## HexCer with a 24:2 acyl chain

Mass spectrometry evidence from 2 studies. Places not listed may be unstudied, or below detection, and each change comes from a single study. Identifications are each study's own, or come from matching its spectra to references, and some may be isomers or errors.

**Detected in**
epididymal adipose tissue (Mus musculus)  1 study
cerebral cortex (Mus musculus)  1 study
liver (Mus musculus)  1 study
skeletal muscle (Mus musculus)  1 study

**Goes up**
aged (112 weeks) vs young (8 weeks), in cerebral cortex of male C57BL/6J mice: 2.3-fold (n=5)
aged (112 weeks) vs young (8 weeks), in liver of male C57BL/6J mice: 1.9-fold (n=5)
aged (112 weeks) vs young (8 weeks), in femoral muscle of male C57BL/6J mice: 2.9-fold (n=5)